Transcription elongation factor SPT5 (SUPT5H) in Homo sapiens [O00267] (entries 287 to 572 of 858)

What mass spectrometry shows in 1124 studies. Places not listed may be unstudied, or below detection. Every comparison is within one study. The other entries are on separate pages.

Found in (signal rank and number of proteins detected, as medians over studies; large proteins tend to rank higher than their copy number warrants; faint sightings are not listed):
* CD34+ bone marrow cells: #1200 of 4100 (1 study)
* MO3.13 cells: #800 of 1800 (2 studies, 480 to 1100)
* MIA PaCa-2 cells: #1300 of 5200 (9 studies, middle half 970 to 1500)
* iPSC-derived myoblasts: #1400 of 5700 (1 study)
* VL-17A cells: #1500 of 6100 (1 study)
* NCI-H2030 cells: #1400 of 5600 (2 studies, 1200 to 1600)
* NCI-H838 cells: #1000 of 3100 (1 study)
* HaCaT cells: #1400 of 5800 (5 studies, 1300 to 2000)
* PeTa cells: #1100 of 3700 (1 study)
* pericytes: #1500 of 6500 (1 study)
* AsPC-1 cells: #1400 of 5300 (2 studies, 1300 to 1500)
* meibomian gland carcinoma cells: #1100 of 3800 (1 study)
* WPMY-1 cells: #1000 of 3100 (1 study)
* C1R cells: #890 of 2200 (1 study)
* RD cells: #1700 of 7700 (2 studies, 1500 to 1800)
* HPNE cells: #1300 of 4900 (1 study)
* AML cells: #1400 of 5800 (4 studies, 690 to 2200)
* QBI-293 cells: #1600 of 7000 (1 study)
* neural stem cell spheroids: #980 of 2600 (1 study)
* OCI-AML3 cells: #1400 of 5100 (2 studies, 1200 to 1500)
* T-ALL cells: #880 of 2100 (1 study)
* Caki-2 cells: #1100 of 3300 (1 study)
* Ishikawa cells: #1400 of 5400 (2 studies, 860 to 1900)
* OVCAR-8 cells: #1500 of 6300 (2 studies, 540 to 2500)
* HPAC cells: #1300 of 4300 (2 studies, 1100 to 1400)
* midbrain organoids: #1300 of 4400 (2 studies, 1100 to 1500)
* OPM-2 cells: #1700 of 8100 (1 study)
* PANC-1 and stellate cell co-culture: #900 of 2200 (1 study)
* ERα-CALUX cells: #1300 of 4700 (1 study)
* SK-N-SH cells: #1100 of 3300 (1 study)
* A375 cells: #1500 of 6000 (13 studies, middle half 1100 to 1800)
* A431/CCKBR cells: #1100 of 3500 (1 study)
* NBL-S cells: #1200 of 3900 (1 study)
* OV231 cells: #1600 of 7200 (1 study)
* DU145 cells: #1500 of 6200 (2 studies, 1300 to 1700)
* DLD-1 cells: #1200 of 3800 (9 studies, middle half 1100 to 1900)
* MEG-01 cells: #1700 of 7300 (2 studies, 1500 to 1900)
* iPSC-derived astrocytes (Homo sapiens with JC polyomavirus): #1700 of 7600 (1 study)
* MNT-1 cells: #1500 of 5800 (2 studies, 900 to 2100)
* Huh1 cells: #1500 of 5900 (2 studies, 1300 to 1700)
* EBC-1 cells: #1600 of 7100 (1 study)
* iPSC-derived cortical neurons: #1500 of 5500 (2 studies, 1000 to 1900)
* tumor: #1600 of 6200 (1 study)
* SK-N-SH cells (Homo sapiens with Japanese encephalitis virus): #1100 of 3200 (1 study)
* UPMD2 cells: #1100 of 3200 (1 study)
* CaOV3 cells: #1400 of 5000 (1 study)
* SK-N-SH cells (Homo sapiens with West Nile virus): #1100 of 3200 (1 study)
* Burkitt lymphoma tumor: #1400 of 4900 (1 study)
* NB4 cells: #1400 of 4900 (2 studies, 1100 to 1700)
* 22Rv1 cells: #1400 of 5200 (5 studies, 730 to 2000)
* peripheral blood leukocytes: #1300 of 4100 (1 study)
* MCF7-TR cells: #1100 of 3100 (1 study)
* ARPE-19 cells: #1600 of 6600 (2 studies, 890 to 2400)
* IGROV1 cells: #1400 of 5200 (1 study)
* pericytes (Homo sapiens with Human immunodeficiency virus 1 with Severe acute respiratory syndrome coronavirus 2): #1600 of 6500 (1 study)
* HT-29 cells: #1700 of 7100 (6 studies, 800 to 2300)
* ECRF24 cells: #1200 of 3300 (1 study)
* OECM-1 cells: #1700 of 6700 (1 study)
* placenta barrier model: #1700 of 7000 (1 study)
* pericytes (Homo sapiens with Severe acute respiratory syndrome coronavirus 2): #1600 of 6500 (1 study)
* neural stem cells: #1900 of 8400 (2 studies, 1800 to 1900)
* ventricular zone: #1000 of 2600 (1 study)
* SaOS-2 cells: #1500 of 5400 (2 studies)
* MCF-7 cells: #1400 of 5000 (27 studies, middle half 1100 to 2200)
* epidermis: #1000 of 2400 (2 studies, 980 to 1100)
* bone marrow plasma cells: #1500 of 4900 (2 studies, 1100 to 1800)
* OMM2.5 cells: #1200 of 3400 (1 study)
* HEK293A cells: #1400 of 4400 (1 study)
* LNCaP cells: #1600 of 6000 (7 studies, 910 to 2600)
* iPSC-derived midbrain progenitor cells: #1700 of 6700 (1 study)
* cortical plate: #1100 of 2600 (1 study)
* U-87 MG cells: #1900 of 7900 (2 studies, 1300 to 2400)
* lymphoma cell lines: #2000 of 9100 (1 study)
* kidney tubulointerstitium: #1700 of 6800 (1 study)
* neurons: #1600 of 5800 (1 study)
* SK-OV-3 cells: #1400 of 4400 (4 studies, 1000 to 2000)
* H1299 cells: #1800 of 7300 (3 studies, 1200 to 1900)
* SK-N-SH cells (Homo sapiens with Severe acute respiratory syndrome coronavirus 2): #1400 of 4600 (1 study)
* B cells: #1100 of 2900 (3 studies, 440 to 1300)
* MelJuSo cells: #1500 of 5000 (2 studies, 1300 to 1700)
* T47D cells: #1500 of 5200 (6 studies, 650 to 2100)
* endothelial colony forming cells: #1900 of 8300 (1 study)
* Patu-T cells: #1100 of 2800 (1 study)
* cerebral organoids: #1600 of 5700 (8 studies, middle half 1400 to 2100)
* EA.hy926 cells: #1900 of 7900 (2 studies, 1600 to 2200)
* low-grade serous ovarian carcinoma cell lines: #1600 of 5500 (1 study)
* double-positive cells: #1600 of 5800 (1 study)
* tonsil: #1500 of 5000 (1 study)
* cortical organoids: #1500 of 4900 (3 studies, 820 to 1700)
* SiHa cells (Homo sapiens with Human papillomavirus type 16): #1300 of 3900 (1 study)
* H4 cells: #1500 of 5100 (1 study)
* differentiated neural progenitor cells: #1600 of 5900 (1 study)
* iPSC-derived endothelial cells: #1800 of 6700 (1 study)
* podocytes: #1200 of 2900 (1 study)
* LN-229 cells: #1200 of 2900 (1 study)
* trophoblast stem cells: #1600 of 5200 (2 studies, 1000 to 2100)
* RCC4 cells: #1700 of 6300 (1 study)
* HBEC3-KT cells: #1500 of 4600 (1 study)
* AML blasts: #1600 of 5800 (2 studies, 1000 to 2300)
* induced neurons: #1800 of 6700 (4 studies, 1000 to 2200)
* AC16 cells (Homo sapiens with Severe acute respiratory syndrome coronavirus 2): #1400 of 4400 (1 study)
* HT-1080 cells: #1500 of 4600 (4 studies, 920 to 3200)
* astrocytes: #1400 of 4000 (2 studies, 1200 to 1500)
* pancreatic stellate cells: #1400 of 4200 (1 study)
* HK-2 cells: #1500 of 4600 (2 studies, 1300 to 1700)
* Huh-7 Lunet cells: #1100 of 2700 (1 study)
* SK-MEL-2 cells: #1800 of 6600 (1 study)
* H4 neuroglioma cells: #1300 of 3500 (1 study)
* ACHN cells: #1300 of 3400 (1 study)
* A431 cells: #2000 of 7900 (3 studies, 1000 to 2900)
* induced regulatory T cells: #1300 of 3500 (1 study)
* tumor pericytes: #1700 of 5600 (1 study)
* DKFZ-BT66 cells: #1700 of 5700 (1 study)
* iPSC-derived neurons: #1800 of 6800 (6 studies, 960 to 3500)
* LNCaP-abl cells: #970 of 1900 (1 study)
* SUM159PT cells: #1700 of 5600 (5 studies, 640 to 2200)
* H1944 cells: #1200 of 2700 (1 study)
* pluripotent stem cell-derived neurons: #1400 of 4100 (1 study)
* H460 cells: #1600 of 4800 (2 studies, 1100 to 2000)
* SUP-T1 cells: #1200 of 2700 (2 studies, 840 to 1500)
* cardiac microtissue: #1300 of 3300 (1 study)
* PSN1 cells: #2200 of 8900 (1 study)
* NCI-H292 cells: #1000 of 2000 (1 study)
* MCF10A cells: #1800 of 6000 (8 studies, middle half 1500 to 2400)
* T cells: #1400 of 3900 (6 studies, 970 to 1500)
* HEL cells: #1700 of 5500 (1 study)
* HSMM-C3 cells: #1500 of 4100 (1 study)
* LUHMES cells: #1600 of 4700 (2 studies, 1400 to 1700)
* MKL-1 cells (Homo sapiens with Merkel cell polyomavirus): #1400 of 3900 (1 study)
* iPSC-derived podocytes: #1300 of 3400 (1 study)
* epidermis of skin equivalent: #1400 of 3700 (1 study)
* LS174T cells: #1600 of 4700 (2 studies, 1200 to 1900)
* glioblastoma cells: #1900 of 6800 (4 studies, 1000 to 3200)
* thymus: #1300 of 3100 (1 study)
* chronic lymphocytic leukemia cells: #1400 of 3800 (3 studies, 630 to 1600)
* OE33 cells: #1600 of 4600 (2 studies, 780 to 2400)
* NT2 cells: #1800 of 6100 (2 studies, 1400 to 2200)
* neuroblastoma cells: #1200 of 2700 (2 studies, 750 to 1700)
* ovarian tumor: #2000 of 7300 (3 studies, 1300 to 2400)
* activated CD4+ T cells: #1400 of 3400 (1 study)
* iPSC-derived cardiomyocytes: #1800 of 6000 (7 studies, 1100 to 3800)
* bone marrow mesenchymal stem cells: #1800 of 5500 (2 studies, 810 to 2700)
* Capan-2 cells: #1400 of 3700 (2 studies)
* liver spheroids: #1800 of 5900 (1 study)
* IMR-32 cells: #1300 of 3200 (1 study)
* NCI-H23 cells: #1800 of 6100 (2 studies, 1500 to 2200)
* bone marrow leukemic blasts: #1100 of 2200 (1 study)
* pluripotent stem cells: #1800 of 5600 (1 study)
* AGS cells: #1700 of 5300 (3 studies, 1400 to 2800)
* prostate tumor orthograft (Homo sapiens with Mus musculus): #1300 of 3000 (1 study)
* hTERT RPE-1 cells: #2000 of 7100 (3 studies, 1300 to 2400)
* pancreatic tumor: #2200 of 8200 (2 studies, 2000 to 2400)
* myotubes: #1400 of 3500 (2 studies, 1400 to 1500)
* skeletal muscle fibers: #1300 of 2800 (2 studies, 830 to 1700)
* iPSC-derived cardiomyocyte differentiation culture: #1600 of 4400 (1 study)
* valve interstitial cells: #2100 of 7600 (1 study)
* DKFZ-BT40 cells: #1800 of 5600 (1 study)
* SK-N-BE(2) cells: #2000 of 6600 (2 studies, 1200 to 2800)
* testis: #1900 of 5700 (1 study)
* A549-ACE2 cells (Homo sapiens with Severe acute respiratory syndrome-related coronavirus): #1900 of 5700 (1 study)
* glioma stem cells: #2100 of 7000 (3 studies, 1800 to 3600)
* hepatic stellate cells: #2000 of 6400 (1 study)
* ES-2 cells: #1700 of 4800 (1 study)
* pancreatic duct-like organoids: #1800 of 5200 (2 studies, 1400 to 2200)
* lung: #2100 of 7300 (4 studies, 1100 to 3100)
* synovial membrane: #2100 of 7000 (1 study)
* colorectal cancer organoids: #2000 of 6300 (2 studies, 720 to 3300)
* CD8+ T cells: #1300 of 2800 (2 studies, 1200 to 1400)
* retinal pigment epithelium: #2100 of 7100 (1 study)
* mobilized peripheral blood CD34+ cells: #2300 of 8300 (1 study)
* Huh7 xenograft tumor (Homo sapiens with Mus musculus): #1700 of 4400 (1 study)
* HCT-15 cells: #1900 of 5400 (1 study)
* coronary artery smooth muscle cells: #1600 of 4000 (1 study)
* bone marrow mesenchymal progenitor cells: #1500 of 3500 (1 study)
* HepG2 cells: #1900 of 5800 (21 studies, middle half 1300 to 2400)
* HUVEC: #2100 of 6500 (5 studies, 1400 to 3300)
* LPS141 cells: #2100 of 6600 (1 study)
* prostate cancer cells: #2300 of 8400 (2 studies, 2200 to 2500)
* endothelial cells: #1700 of 4300 (1 study)
* HD-MB03 cells: #1700 of 4300 (2 studies, 1400 to 2000)
* BE(2)-C cells: #1900 of 5400 (2 studies, 1700 to 2100)
* leukemic stem/progenitor cells: #2300 of 7800 (1 study)
* A2780 cells: #2200 of 7300 (3 studies, 1700 to 3400)
* H441 cells: #2300 of 7600 (3 studies, 1900 to 3400)
* dermal microvascular endothelial cells: #2100 of 6700 (2 studies, 1100 to 3100)
* patient-derived glioblastoma cells: #1700 of 4100 (1 study)
* OCI cells: #1400 of 2900 (1 study)
* honeycomb cyst airway: #1600 of 3500 (1 study)
* RMG-1 cells: #1300 of 2500 (1 study)
* HepAD38 cells: #1700 of 4400 (1 study)
* adipose tissue mast cells: #1400 of 3000 (1 study)
* SCaBER cells: #1900 of 5400 (1 study)
* cancer-associated fibroblasts: #2200 of 6700 (2 studies, 980 to 3300)
* monocytes: #1500 of 3400 (2 studies, 1400 to 1700)
* GAMG cells: #2200 of 7000 (2 studies, 1500 to 2900)
* kidney organoids: #1700 of 3800 (2 studies, 1400 to 1900)
* enteroids: #2100 of 6300 (1 study)
* H226 cells: #1500 of 3100 (1 study)
* metastatic pancreatic ductal adenocarcinoma tumor: #2200 of 7000 (1 study)
* HK-2 cells (Homo sapiens with Severe acute respiratory syndrome coronavirus 2): #1800 of 4300 (1 study)
* HMC3 cells: #2400 of 8100 (2 studies, 1800 to 3100)
* colon cancer cells: #2100 of 6100 (1 study)
* teratoma: #1600 of 3400 (1 study)
* esophagus: #2100 of 5900 (2 studies, 1700 to 2500)
* SK-N-BE(2)-C cells: #1900 of 4700 (1 study)
* hepatocyte-like cells: #1600 of 3300 (1 study)
* BT12 cells: #1300 of 2400 (1 study)
* metastatic tumor: #1200 of 2100 (1 study)
* intermediate monocytes: #1700 of 4100 (1 study)
* induced hepatocytes: #2100 of 5900 (1 study)
* pancreatic stroma: #2000 of 5300 (1 study)
* adipose-derived stem cells: #1500 of 3100 (1 study)
* RH36 cells: #1800 of 4300 (1 study)
* CD8+ CAR-T cells: #2200 of 6400 (1 study)
* bladder cancer cell lines: #1900 of 4900 (1 study)
* pleura: #2000 of 5500 (1 study)
* LN-18 cells: #1300 of 2300 (1 study)
* RT-112 cells: #1400 of 2600 (1 study)
* HMy2.C1R cells: #2400 of 7700 (1 study)
* RPE1 cells: #1700 of 3800 (4 studies, 1600 to 2000)
* melanoma: #2400 of 7300 (3 studies, 1100 to 3300)
* HFF-1 cells: #1900 of 4700 (4 studies, 1300 to 2700)
* iPS cells: #1700 of 3800 (4 studies, 1100 to 2000)
* ileum: #1700 of 3500 (1 study)
* THP-1 cells (Homo sapiens with Mycobacterium marinum): #1500 of 3100 (1 study)
* telencephalic organoids: #2100 of 5900 (1 study)
* exocrine pancreas parenchyma: #2200 of 5900 (1 study)
* skin mast cells: #1500 of 2900 (1 study)
* limbal epithelial stem cells: #1800 of 4100 (1 study)
* brainstem organoids: #1600 of 3000 (1 study)
* SW48 cells: #1600 of 3400 (1 study)
* ACH-3P cells: #1400 of 2600 (1 study)
* HPAF-II cells: #1500 of 2700 (3 studies, 1200 to 1700)
* macrophages: #1800 of 3900 (1 study)
* SCC-25 cells: #1600 of 3300 (1 study)
* monocytes (Homo sapiens with Zika virus): #1500 of 2800 (1 study)
* RPTEC/TERT1 cells: #1700 of 3300 (2 studies, 1300 to 2100)
* skin: #1900 of 4200 (6 studies, 1400 to 2400)
* blood neutrophils: #1900 of 4200 (4 studies, 1300 to 2200)
* skin tumor: #2300 of 6500 (1 study)
* skin fibroblasts: #1900 of 4100 (7 studies, 760 to 3600)
* breast tumor: #2000 of 4600 (5 studies, 1900 to 2700)
* epidermal keratinocytes: #1700 of 3400 (2 studies, 1100 to 2300)
* hepatocytes: #2100 of 5200 (2 studies)
* proximal tubular epithelial cells: #2400 of 6400 (1 study)
* iPSC-derived dopaminergic neurons: #2800 of 8800 (1 study)
* aortic smooth muscle cells: #2200 of 5300 (1 study)
* PEO1 cells: #2400 of 6300 (1 study)
* 2102Ep cells: #1700 of 3200 (1 study)
* UPMM3 cells: #1700 of 3200 (1 study)
* granulosa cells: #2200 of 5200 (2 studies, 2000 to 2400)
* low-density neutrophils: #1700 of 3200 (1 study)
* craniopharyngioma: #1800 of 3600 (1 study)
* HGEK-16 gingival keratinocytes (Homo sapiens with Aggregatibacter aphrophilus with Aggregatibacter actinomycetemcomitans): #1800 of 3300 (1 study)
* organotypic epidermis: #2500 of 6700 (1 study)
* NCI-H1975 cells: #2700 of 7900 (1 study)
* KGN cells: #2000 of 4100 (1 study)
* diffuse intrinsic pontine glioma cells: #1600 of 2600 (1 study)
* AC16 cells: #2500 of 6500 (2 studies, 2000 to 2900)
* brain microvascular endothelial cells: #2100 of 4900 (5 studies, 1100 to 2200)
* pancreatic islets: #2100 of 4700 (3 studies, 1200 to 2600)
* dental pulp stem cells: #2000 of 4400 (1 study)
* N/TERT keratinocytes: #2100 of 4700 (1 study)
* umbilical vein endothelial cells: #2300 of 5600 (4 studies, 1200 to 2800)
* PC-3 cells: #2200 of 5200 (9 studies, middle half 1500 to 2400)
* exocrine pancreas: #2400 of 5800 (2 studies, 2300 to 2500)
* SNU-387 cells: #2500 of 6300 (2 studies)
* breast cell lines: #1500 of 2300 (1 study)
* EGI-1 cells: #2400 of 5800 (1 study)
* CD8+ T cell clones: #1700 of 2800 (1 study)
* left atrium: #2300 of 5300 (1 study)
* epithelium overlying fibroblastic foci: #1600 of 2500 (1 study)
* HGEK-16 gingival keratinocytes (Homo sapiens with Aggregatibacter actinomycetemcomitans): #1800 of 3300 (1 study)
* patient-derived tumoroids: #2600 of 6600 (1 study)
* Purkinje cells: #1800 of 3400 (1 study)
* pancreas: #2300 of 5400 (4 studies, 1300 to 2400)
* monocyte-derived macrophages: #2400 of 5800 (5 studies, 1900 to 2800)
* mammary xenograft tumor (Homo sapiens with Mus musculus): #2900 of 8100 (1 study)
* microglia: #2700 of 7200 (1 study)
* skin-derived mast cells: #2000 of 4100 (1 study)
* glioblastoma stem cells: #1900 of 3400 (1 study)
* BeWo b30 cells: #2000 of 4000 (1 study)
* HSC-6 cells: #1800 of 3200 (1 study)
* small airway: #1700 of 2600 (1 study)
* HPDE cells: #1600 of 2500 (1 study)
* ovarian carcinoma: #2100 of 4400 (1 study)